== MLP329 (MLP-like protein 329) in Arabidopsis thaliana ==

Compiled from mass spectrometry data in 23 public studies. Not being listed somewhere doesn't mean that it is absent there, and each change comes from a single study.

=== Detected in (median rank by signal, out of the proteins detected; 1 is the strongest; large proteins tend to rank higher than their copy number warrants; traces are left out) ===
- root  #190 of 4800 (7 studies, 5 to 2300)
- seedling  #510 of 4300 (14 studies, middle half 350 to 1100)
- whole plant  #910 of 4300 (2 studies, 210 to 1600)
- shoot  #1200 of 5200 (2 studies, 65 to 2200)
- seedling (Arabidopsis thaliana with Actinacidiphila bryophytorum)  #900 of 2400 (1 study)
- seedling (Arabidopsis thaliana with Actinacidiphila cocklensis)  #960 of 2400 (1 study)

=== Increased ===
- whole seedlings of Arabidopsis thaliana Col-0 grown 3 days in the dark; 96 h white light vs 0 h (etiolated): 2.1x (n=3)
- 6-day-old Arabidopsis thaliana Col-0 seedlings; lincomycin vs untreated, in Col-0: 2.2x (n=3)
- Arabidopsis thaliana Col-0 plants; nitrogen starvation vs control with nitrogen: 1.5x (n=4)

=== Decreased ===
- roots of Arabidopsis thaliana seedlings; G. diazotrophicus PAL5 volatiles (21 days) vs no volatiles: 1.7x (n=3)
- seedlings of Arabidopsis thaliana Col-0; 150 mM NaCl for 2 days vs untreated, in Col-0: 5.1x (n=3)
- whole Arabidopsis thaliana plants; var1-1 mutant vs wild type, under cold stress at 12 °C: quantified only in WT cold (n=3)

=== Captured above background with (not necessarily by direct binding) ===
- streptavidin pull-downs from 7-day-old Arabidopsis thaliana seedlings expressing TurboID-Venus-ROP6 vs streptavidin pull-downs from 7-day-old Arabidopsis thaliana seedlings expressing TurboID-YFP; TurboID-ROP6 pull-down vs TurboID-YFP alone, both mock-treated: quantified only in ROP6 mock (n=3)